Drosophila melanogaster ReepB (Receptor expression-enhancing protein) [A1Z9M2]

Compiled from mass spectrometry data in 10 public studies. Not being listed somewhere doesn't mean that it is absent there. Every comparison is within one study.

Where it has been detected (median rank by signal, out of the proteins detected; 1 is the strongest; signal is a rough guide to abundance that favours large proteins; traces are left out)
prepupa  no. 310 of 6900 (1 study)
whole body  no. 300 of 4300 (2 studies, 260 to 350)
larva  no. 570 of 5100 (2 studies, 200 to 940)
flight muscle  no. 560 of 2200 (1 study)
embryo  no. 500 of 1600 (1 study)
head  no. 1000 of 5100 (2 studies, 340 to 1700)

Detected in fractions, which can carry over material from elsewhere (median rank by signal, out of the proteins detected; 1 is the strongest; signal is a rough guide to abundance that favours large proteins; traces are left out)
S2 cells, lipid droplets  no. 280 of 4100 (1 study)

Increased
heterozygous atg2 mutation vs mtDNA mutator alone — whole third instar Drosophila melanogaster larvae — 1.5× (n=4)

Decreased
P. entomophila infection (16 h) vs uninfected — dissected guts of adult female Drosophila melanogaster — 1.5× (n=5)
POLγ exonuclease-deficient mtDNA mutator vs tamas wild-type control — whole third instar Drosophila melanogaster larvae — 1.6× (n=4)

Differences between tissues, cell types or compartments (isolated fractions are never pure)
jump muscle vs flight muscle — Drosophila melanogaster — 1.7× higher (n=2)